Escherichia coli fimD (Outer membrane usher protein FimD)

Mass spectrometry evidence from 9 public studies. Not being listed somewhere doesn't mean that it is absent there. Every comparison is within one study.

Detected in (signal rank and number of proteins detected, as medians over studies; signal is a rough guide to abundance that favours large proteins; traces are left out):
  cultured cells	#1200 of 1900 (5 studies, 780 to 1400)

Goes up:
  fur deletion vs wild type, anaerobic growth — Escherichia coli K-12 MG1655 cells grown in MOPS glucose minimal medium — 2.5x (n=3)
  exponential phase vs lag phase — Escherichia coli K-12 DH5α cells grown in M9LB medium — 1.3x (n=3)
  tolC ybjP double deletion vs wild type, exponential phase — Escherichia coli BW25113 cells grown in Mueller Hinton broth, exponential phase — quantified only in ΔtolC ΔybjP exponential (n=3)
  tolC ybjP double deletion vs wild type, stationary phase — Escherichia coli BW25113 cells grown in Mueller Hinton broth, stationary phase — quantified only in ΔtolC ΔybjP stationary (n=3)

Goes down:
  valine added vs no addition, editing-deficient IleRS — Escherichia coli K-12 cells — quantified only in ed blank (n=4)
  norvaline added vs no addition, editing-deficient IleRS — Escherichia coli K-12 cells — quantified only in ed blank (n=4)